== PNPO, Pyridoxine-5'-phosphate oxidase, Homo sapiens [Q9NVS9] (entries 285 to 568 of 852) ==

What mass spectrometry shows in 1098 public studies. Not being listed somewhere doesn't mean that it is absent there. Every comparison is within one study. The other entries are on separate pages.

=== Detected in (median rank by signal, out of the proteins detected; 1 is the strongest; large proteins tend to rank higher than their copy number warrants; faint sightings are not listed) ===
- ARPE-19 cells [#2000 of 6600 (2 studies, 1200 to 2800)]
- ALL-SIL cells [#1400 of 3300 (1 study)]
- Hs 578T cells [#1800 of 5500 (1 study)]
- OCI-AML5 cells [#1900 of 5900 (1 study)]
- SK-BR-3 cells [#1900 of 5700 (2 studies, 780 to 3000)]
- LN-229 cells [#1300 of 2900 (1 study)]
- HT-29 cells [#2300 of 8300 (4 studies, 1500 to 2800)]
- NCM460 cells [#920 of 1300 (1 study)]
- muscle-tendon tissue [#1400 of 3000 (1 study)]
- HEK293T cells [#1900 of 5500 (42 studies, middle half 1400 to 2200)]
- macrophages [#1500 of 3600 (2 studies, 1300 to 1700)]
- MAST109 cells [#2300 of 8700 (1 study)]
- kidney tubular epithelial cells [#2400 of 9200 (1 study)]
- esophagus [#1900 of 5800 (3 studies, 1900 to 2300)]
- AMO-1 cells [#1600 of 3900 (2 studies, 1100 to 2000)]
- monocyte-derived macrophages [#1900 of 5700 (6 studies, 1200 to 3100)]
- ACHN cells [#1500 of 3400 (1 study)]
- NCH82 cells [#1300 of 2600 (1 study)]
- SUIT-2 cells [#1300 of 2500 (1 study)]
- HEK293 cells [#2000 of 6100 (43 studies, middle half 1400 to 2700)]
- neuroblastoma cells [#1000 of 1600 (1 study)]
- A549 cells (Homo sapiens with Severe acute respiratory syndrome coronavirus 2) [#1600 of 4100 (4 studies, 1100 to 2700)]
- pancreatic tumor [#1800 of 5100 (4 studies, 1400 to 4200)]
- 293T cells (Homo sapiens with Severe acute respiratory syndrome coronavirus 2) [#2200 of 7600 (1 study)]
- K562 cells [#2000 of 6100 (21 studies, middle half 1400 to 2700)]
- OECM-1 cells [#2100 of 6700 (1 study)]
- bone marrow stromal stem cells [#1600 of 3700 (1 study)]
- SK-MEL-147 cells [#2300 of 8000 (1 study)]
- KYSE-270 cells [#2300 of 8300 (1 study)]
- A549-ACE2 cells (Homo sapiens with Severe acute respiratory syndrome coronavirus 2) [#2000 of 5700 (3 studies, 1200 to 2600)]
- circulating osteoprogenitor cells [#1400 of 2900 (1 study)]
- limbal epithelial stem cells [#1700 of 4100 (1 study)]
- bile [#1200 of 2000 (2 studies, 1100 to 1200)]
- cancer-associated fibroblasts [#2100 of 6700 (2 studies, 1400 to 2800)]
- organotypic epidermis [#2100 of 6700 (1 study)]
- H226 cells [#1500 of 3100 (1 study)]
- 293T cells [#2300 of 7600 (1 study)]
- AML blasts [#2000 of 5800 (2 studies, 1400 to 2600)]
- oral squamous cell carcinoma [#1800 of 4600 (1 study)]
- duodenum [#1000 of 1500 (1 study)]
- aortic smooth muscle cells [#1900 of 5300 (1 study)]
- jejunal enterocytes [#2100 of 6200 (1 study)]
- HK-2 cells (Homo sapiens with Severe acute respiratory syndrome coronavirus 2) [#1700 of 4300 (1 study)]
- NCI-H292 cells [#1200 of 2000 (1 study)]
- MCF10A cells [#2000 of 5600 (9 studies, middle half 1700 to 2200)]
- hepatic stellate cells [#2100 of 6400 (1 study)]
- right atrial appendage [#1700 of 3900 (1 study)]
- PC-3 and PC-3M cells [#1400 of 2600 (1 study)]
- JHOC-5 cells [#2200 of 6900 (2 studies, 1100 to 3300)]
- dermal lymphatic endothelial cells [#1800 of 4600 (1 study)]
- EOL-1 cells [#2000 of 5900 (1 study)]
- A375 cells [#2100 of 6000 (12 studies, middle half 1600 to 2700)]
- C-28/I2 cells [#1700 of 3800 (1 study)]
- monocyte-derived mature dendritic cells (Homo sapiens with Human alphaherpesvirus 1) [#1700 of 3900 (1 study)]
- colorectal adenoma [#1900 of 5200 (2 studies, 1700 to 2200)]
- SGBS preadipocytes [#1400 of 2600 (1 study)]
- lung [#2100 of 5800 (5 studies, 1700 to 2100)]
- MDA-MB-231 cells [#1900 of 4800 (28 studies, middle half 1700 to 2500)]
- THP-1 cells [#1800 of 4400 (14 studies, middle half 1400 to 2300)]
- dental pulp stem cells [#1800 of 4400 (1 study)]
- dermal fibroblasts [#2000 of 5300 (6 studies, 1500 to 2700)]
- P12-ICHIKAWA cells [#1600 of 3300 (1 study)]
- cardiac fibroblasts [#1500 of 3200 (2 studies, 1500 to 1600)]
- bone marrow mesenchymal stem cells [#1700 of 4000 (3 studies, 690 to 3700)]
- NCI-H1975 cells [#2000 of 5500 (2 studies, 1900 to 2100)]
- monocytes [#1600 of 3400 (2 studies)]
- low-grade serous ovarian carcinoma cell lines [#2000 of 5500 (1 study)]
- HFFF-TERT fibroblasts (Homo sapiens with human cytomegalovirus) [#2100 of 5800 (1 study)]
- OKF6/TERT1 cells [#1800 of 4100 (1 study)]
- A2780 cells [#2100 of 6100 (4 studies, 1200 to 3900)]
- KMS-34 cells [#1900 of 4700 (1 study)]
- ML-2 cells [#2100 of 5800 (1 study)]
- SK-N-SH cells (Homo sapiens with Severe acute respiratory syndrome coronavirus 2) [#1900 of 4600 (1 study)]
- KCNR cells [#2600 of 8700 (1 study)]
- medulloblastoma [#2400 of 7700 (2 studies, 1600 to 3200)]
- visceral adipose tissue [#1200 of 2000 (2 studies, 1000 to 1500)]
- A431/CCKBR cells [#1600 of 3500 (1 study)]
- OE19 cells [#1600 of 3200 (1 study)]
- BT-20 cells [#2100 of 6000 (2 studies, 1200 to 3100)]
- pancreatic stroma [#1200 of 2000 (1 study)]
- BT-474 cells [#2100 of 5800 (4 studies, 1500 to 3300)]
- TT cells [#2500 of 8100 (1 study)]
- metastatic pancreatic ductal adenocarcinoma tumor [#2300 of 7000 (1 study)]
- lymphoblastoid cells [#1700 of 3600 (2 studies, 1400 to 1900)]
- NB4 cells [#2000 of 4900 (2 studies, 1400 to 2500)]
- MelJuSo cells [#2000 of 5000 (2 studies, 1900 to 2100)]
- umbilical vein endothelial cells [#2100 of 5600 (4 studies, 1200 to 3000)]
- ABC-1 cells [#1600 of 3300 (1 study)]
- BE(2)-C cells [#2100 of 5400 (2 studies, 1900 to 2300)]
- rectal cancer [#1800 of 4000 (1 study)]
- SQ20B cells [#1600 of 3200 (1 study)]
- patient-derived glioblastoma cells [#1800 of 4100 (1 study)]
- Capan-2 cells [#1400 of 2400 (3 studies, 1200 to 3400)]
- U251 cells [#2100 of 5400 (3 studies, 1200 to 2500)]
- LS174T cells [#1900 of 4700 (2 studies, 1200 to 2700)]
- pancreatic tumor epithelium [#1600 of 3200 (1 study)]
- colon mucosa [#1700 of 3700 (4 studies, 1200 to 2200)]
- tumor interstitial fluid [#1300 of 2200 (1 study)]
- CHLA-266 cells [#1500 of 2700 (1 study)]
- low-density neutrophils [#1600 of 3100 (1 study)]
- prostate cancer cells [#2600 of 8400 (2 studies, 1000 to 4200)]
- colorectal tumor [#1800 of 4000 (5 studies, 1600 to 4200)]
- colon organoids [#1600 of 3300 (3 studies, 1400 to 2900)]
- SW48 cells [#1700 of 3400 (1 study)]
- OCI-AML2 cells [#2100 of 5200 (2 studies, 1600 to 2500)]
- ovarian tumor [#2500 of 7300 (3 studies, 1500 to 2600)]
- HEK293T cells (Homo sapiens with Severe acute respiratory syndrome coronavirus 2) [#2100 of 5200 (1 study)]
- adipose tissue mast cells [#1600 of 3000 (1 study)]
- HMy2.C1R cells [#2500 of 7700 (1 study)]
- hippocampal graft (Homo sapiens with Mus musculus) [#2500 of 7600 (1 study)]
- SK-N-SH cells (Homo sapiens with West Nile virus) [#1600 of 3200 (1 study)]
- VCaP cells [#2300 of 6300 (2 studies, 2000 to 2500)]
- lymph node [#1300 of 2000 (1 study)]
- SUP-T1 cells [#1500 of 2700 (2 studies, 1400 to 1600)]
- H1792 cells [#1600 of 2900 (1 study)]
- naive T cells [#2100 of 5400 (1 study)]
- SW620 cells [#2400 of 6800 (3 studies, 2200 to 3800)]
- mitral valve [#1600 of 3000 (1 study)]
- iris [#1500 of 2800 (1 study)]
- breast [#2400 of 6600 (2 studies, 1500 to 3200)]
- exocrine pancreas parenchyma [#1400 of 2500 (1 study)]
- cardiac microtissue [#1700 of 3300 (1 study)]
- OVCAR-3 cells [#2700 of 8700 (2 studies, 2000 to 3500)]
- skin fibroblasts [#2000 of 4400 (7 studies, 900 to 2500)]
- left atrial appendage [#1400 of 2200 (1 study)]
- memory T cells [#2200 of 5500 (1 study)]
- lung tumor [#2200 of 5700 (4 studies, 1900 to 2900)]
- peripheral blood leukocytes [#1900 of 4100 (1 study)]
- KM12 cells [#2400 of 6700 (1 study)]
- valve interstitial cells [#2600 of 7600 (1 study)]
- neutrophils [#1600 of 3000 (3 studies, 1500 to 2000)]
- monocyte-derived mature dendritic cells [#1800 of 3900 (1 study)]
- AML cells [#2300 of 6000 (3 studies, 2300 to 3100)]
- HCC1937 cells [#1900 of 4100 (1 study)]
- pancreatic stellate cells [#1900 of 4200 (1 study)]
- NCI-H2030 cells [#2200 of 5600 (2 studies, 2000 to 2400)]
- Huh7 cells (Homo sapiens with Severe acute respiratory syndrome coronavirus 2) [#2300 of 5900 (2 studies, 1900 to 2600)]
- Huh7 cells [#2500 of 7300 (10 studies, middle half 2200 to 2900)]
- BJ-5ta cells [#2400 of 6400 (1 study)]
- SK-N-BE(2)-C cells [#2000 of 4700 (1 study)]
- HFF-1 cells [#2200 of 5400 (3 studies, 1500 to 3600)]
- myoblasts [#1700 of 3400 (1 study)]
- cortical organoids [#2200 of 5400 (2 studies, 2000 to 2400)]
- femoral artery [#1800 of 3600 (1 study)]
- Hep3B2.1-7 cells [#2400 of 6600 (1 study)]
- SK-HEP-1 cells [#1800 of 3600 (1 study)]
- PNT1A cells [#2200 of 5300 (1 study)]
- mature monocyte-derived dendritic cells (Homo sapiens with human herpesvirus 2) [#1900 of 3800 (1 study)]
- MDA-MB-468 cells [#2300 of 5600 (5 studies, 1800 to 4000)]
- bone marrow mesenchymal stromal cells [#2100 of 4800 (2 studies, 2000 to 2300)]
- MUTZ-3 cells [#2000 of 4200 (1 study)]
- MO3.13 cells [#1700 of 3200 (1 study)]
- occipital artery [#2000 of 4200 (1 study)]
- Tig120 fibroblasts [#1800 of 3500 (1 study)]
- skin mast cells [#1600 of 2900 (1 study)]
- aortic valve [#1900 of 3800 (1 study)]
- mammary epithelial and breast cancer cell lines [#2000 of 4300 (1 study)]
- Caki-2 cells [#1800 of 3300 (1 study)]
- anus [#1600 of 2600 (1 study)]
- SK-N-SH cells [#1800 of 3300 (1 study)]
- SK-MEL-2 cells [#2500 of 6600 (1 study)]
- glioblastoma stem cells [#1800 of 3400 (1 study)]
- MDA-MB-231-LM2 cells [#2300 of 5600 (1 study)]
- colon [#2100 of 4400 (6 studies, 1500 to 3600)]
- bladder cancer cell lines [#2200 of 4900 (1 study)]
- monocyte-derived mature dendritic cells (Homo sapiens with Human alphaherpesvirus 2) [#2000 of 3900 (1 study)]
- CD3+ T cells [#1700 of 3100 (1 study)]
- myoblasts (Homo sapiens with Zika virus) [#1800 of 3300 (1 study)]
- ovary [#1900 of 3600 (2 studies, 1400 to 2400)]
- urinary bladder [#2100 of 4600 (1 study)]
- brainstem [#2000 of 4000 (1 study)]
- Mast97 cells [#3000 of 8700 (1 study)]
- Ishikawa cells [#2000 of 3900 (1 study)]
- conventional CD4+ T cells [#1700 of 3000 (1 study)]
- SK-N-BE(2) cells (Homo sapiens with Human alphaherpesvirus 3) [#2400 of 5600 (1 study)]
- iPSC-derived neurons [#2700 of 6900 (3 studies, 2000 to 4100)]
- renal proximal tubular epithelial cells (Homo sapiens with BK polyomavirus) [#2800 of 7500 (1 study)]
- AC16 cells (Homo sapiens with Severe acute respiratory syndrome coronavirus 2) [#2100 of 4400 (1 study)]
- IMR-32 cells [#1800 of 3200 (1 study)]
- PL-21 cells [#2400 of 5700 (1 study)]
- HT-1080 cells [#2600 of 6600 (4 studies, 1300 to 5800)]
- LX-2 cells [#2800 of 7300 (2 studies, 2100 to 3400)]
- SH-SY5Y cells [#2800 of 7500 (11 studies, middle half 2700 to 3400)]
- A1847 cells [#2100 of 4400 (1 study)]
- keratinocytes [#2100 of 4100 (6 studies, 1400 to 2400)]
- LM3 cells [#2400 of 5300 (1 study)]
- 143B cells [#2200 of 4500 (1 study)]
- GSC456 glioblastoma stem cells [#2700 of 7000 (1 study)]
- SK-N-SH cells (Homo sapiens with Japanese encephalitis virus) [#1800 of 3200 (1 study)]
- BT12 cells [#1600 of 2400 (1 study)]
- T cells [#2000 of 3700 (5 studies, 1300 to 2700)]
- renal proximal tubular epithelial cells [#2800 of 7500 (1 study)]
- CD8+ T cell clones [#1700 of 2800 (1 study)]
- HD-MB03 cells [#2200 of 4300 (2 studies, 1500 to 2900)]
- fibroblasts [#2500 of 5700 (4 studies, 870 to 4800)]
- T-REx-293 cells [#2800 of 7100 (2 studies, 1600 to 3900)]
- patient-derived tumoroids [#2700 of 6600 (1 study)]
- SW1990 cells [#2700 of 7000 (1 study)]
- GP2d cells [#2600 of 6200 (1 study)]
- HMEC-1 cells [#1900 of 3300 (1 study)]
- brain microvascular endothelial cells [#2300 of 4900 (5 studies, 2000 to 2600)]
- infrarenal aorta [#1600 of 2300 (1 study)]
- A375R cells [#2500 of 5600 (1 study)]
- cancer cell lines [#2800 of 6900 (2 studies, 1900 to 3700)]
- fibroblasts (Homo sapiens with human cytomegalovirus) [#2700 of 6600 (1 study)]
- CD34+ bone marrow cells [#2100 of 4100 (1 study)]
- kidney organoids [#2000 of 3500 (1 study)]
- Panc 10.05 cells [#2500 of 5500 (1 study)]
- HFE145 cells [#1600 of 2400 (1 study)]
- cholangiocytes [#2900 of 7500 (1 study)]
- SK-N-BE(2) cells [#2700 of 6600 (2 studies, 2300 to 3200)]
- H4 cells [#2400 of 5100 (1 study)]
- HUVEC [#2700 of 6500 (5 studies, 1600 to 3600)]
- regulatory T cells [#1900 of 3100 (1 study)]
- induced neurons [#3000 of 7600 (3 studies, 2600 to 3000)]
- activated CD4+ T cells [#2000 of 3400 (1 study)]
- bone marrow plasma cells [#2400 of 4900 (2 studies, 1200 to 3600)]
- luminal progenitor cells [#2600 of 5800 (1 study)]
- granulosa cells [#2200 of 4000 (4 studies, 1600 to 3400)]
- SeAx cells [#2000 of 3500 (1 study)]
- RPMI-8226 cells [#2400 of 4900 (3 studies, 880 to 3000)]
- colon goblet cells [#2900 of 6800 (1 study)]
- SNU-423 cells [#2800 of 6600 (1 study)]
- MEL202 R625G-DEG cells [#3100 of 7900 (1 study)]
- stratum corneum [#2100 of 3500 (1 study)]
- gastric cancer cell lines [#3000 of 7500 (1 study)]
- UM-UC-3 cells [#2300 of 4100 (2 studies, 1900 to 2700)]
- U937 cells [#2600 of 5400 (6 studies, 2300 to 4200)]
- platelets [#2100 of 3600 (2 studies, 2100 to 2200)]
- induced regulatory T cells [#2100 of 3500 (1 study)]
- left ventricle myocardium [#1800 of 2700 (1 study)]
- HPAC cells [#2300 of 4300 (2 studies, 1500 to 3100)]
- CD8+ T cells [#1800 of 2600 (1 study)]
- HMC3 cells [#3200 of 8100 (2 studies, 3100 to 3300)]
- PEER cells [#2100 of 3400 (1 study)]
- ECRF24 cells [#2100 of 3300 (1 study)]
- BLM cells [#3200 of 7700 (1 study)]
- SUM159PT cells [#2700 of 5600 (5 studies, 1100 to 2700)]
- glioma stem cells [#3300 of 8500 (2 studies, 3300 to 3400)]
- PSN1 cells [#3400 of 8900 (1 study)]
- WM239A cells [#3000 of 7200 (1 study)]
- OV81.2 cells [#3100 of 7200 (1 study)]
- RERF-LC-KJ cells [#2100 of 3300 (1 study)]
- tumor pericytes [#2700 of 5600 (1 study)]
- iPSC-derived midbrain dopaminergic neurons [#3000 of 6800 (2 studies, 2800 to 3100)]
- LOUCY cells [#2200 of 3600 (1 study)]
- skeletal muscle myotubes [#2100 of 3400 (2 studies, 2000 to 2300)]
- AC16 cells [#2900 of 6500 (2 studies, 2800 to 3100)]
- temporal artery [#2400 of 4200 (1 study)]
- parietal cortex [#2200 of 3700 (1 study)]
- skin [#2100 of 3400 (3 studies, 1800 to 3600)]
- differentiated neurons [#2100 of 3200 (1 study)]
- HCCLM3 cells [#2800 of 5800 (1 study)]
- HEK293 Flp-In cells [#3400 of 8400 (1 study)]
- endothelial cells [#2400 of 4300 (1 study)]
- urothelial cells (Homo sapiens with BK polyomavirus) [#3200 of 7500 (1 study)]
- colon submucosa/wall [#2000 of 3000 (1 study)]
- OVCAR-8 cells [#2900 of 6300 (2 studies, 2300 to 3600)]
- urothelial cells [#3200 of 7500 (1 study)]
- Huh7 cells (Homo sapiens with SARS coronavirus) [#3000 of 6500 (1 study)]
- HPNE cells [#2600 of 4900 (1 study)]
- skin-derived mast cells [#2400 of 4100 (1 study)]
- prostate cancer organoids [#3200 of 7100 (1 study)]
- CD8+ CAR-T cells [#3000 of 6400 (1 study)]
- peripheral blood AML blasts [#2800 of 5500 (1 study)]
- testis [#2900 of 5700 (1 study)]
- diffuse intrinsic pontine glioma cells [#2300 of 3800 (1 study)]
- cerebral organoids [#3300 of 7500 (3 studies, 1100 to 4900)]
- ERα-CALUX cells [#2600 of 4700 (1 study)]
- nasal epithelium ALI culture (Homo sapiens with Severe acute respiratory syndrome coronavirus 2) [#2500 of 4300 (1 study)]
- Flp-In 293 cells [#3400 of 7700 (1 study)]
- H4 neuroglioma cells [#2300 of 3500 (1 study)]
- CD4+ CAR-T cells [#2800 of 5100 (1 study)]
- A549 cells (Homo sapiens with Human adenovirus C serotype 5) [#2900 of 5600 (1 study)]
- nasal epithelium ALI culture [#2600 of 4300 (1 study)]
- ovarian carcinoma [#2600 of 4400 (1 study)]
- retinal pigment epithelium [#3300 of 7100 (1 study)]
- HFFF2 cells [#3200 of 6700 (1 study)]
- SU.86.86 cells [#3500 of 7900 (1 study)]
- SaOS-2 cells [#3300 of 7000 (1 study)]
- trophectoderm-like cells [#3700 of 8600 (1 study)]
- giant cell tumor of bone cells [#3300 of 7000 (1 study)]
- U1 cells (Homo sapiens with Human immunodeficiency virus 1) [#3200 of 6400 (1 study)]
- HAP1 cells [#3300 of 7100 (9 studies, middle half 2900 to 4500)]